# Bos taurus LYPLAL1 protein (LYPLAL1)

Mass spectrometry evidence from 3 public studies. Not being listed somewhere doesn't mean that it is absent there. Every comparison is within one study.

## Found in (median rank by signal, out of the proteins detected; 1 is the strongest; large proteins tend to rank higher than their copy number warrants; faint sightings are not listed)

kidney	#2400 of 5200 (1 study)
submandibular gland	#2000 of 3100 (1 study)

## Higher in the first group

primary bovine myoblast lines derived from skeletal muscle and expanded in culture | conventional differentiation medium vs undifferentiated myoblasts in myoblast medium | 1.7x (n=2)